**RHOG – Ras homolog family member G in Gallus gallus**

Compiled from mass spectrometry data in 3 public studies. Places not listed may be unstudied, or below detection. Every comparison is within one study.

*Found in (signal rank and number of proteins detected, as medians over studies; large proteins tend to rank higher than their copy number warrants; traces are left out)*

- bursa of Fabricius (Gallus gallus with Reticuloendotheliosis virus) [rank 1700 of 5600 (1 study)]
- DT40 cells [rank 1900 of 6100 (1 study)]

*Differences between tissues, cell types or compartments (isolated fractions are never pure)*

- migrasomes (collagen) vs cell body, in Gallus gallus embryo cells: 2.2-fold higher (n=3)